## AOC3 – Amine oxidase in Oryctolagus cuniculus

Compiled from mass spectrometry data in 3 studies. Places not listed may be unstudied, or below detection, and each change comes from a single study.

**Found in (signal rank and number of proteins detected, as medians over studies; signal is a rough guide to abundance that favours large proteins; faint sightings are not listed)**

liver	#120 of 1100 (1 study)
heart left ventricle	#610 of 4300 (1 study)
liver (Oryctolagus cuniculus with Rabbit haemorrhagic disease virus)	#410 of 1200 (1 study)

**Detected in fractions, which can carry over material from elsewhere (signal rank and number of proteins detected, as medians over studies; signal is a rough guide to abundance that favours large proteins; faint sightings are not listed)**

blood serum, depleted of abundant proteins (Oryctolagus cuniculus with Schistosoma japonicum)	#82 of 280 (1 study)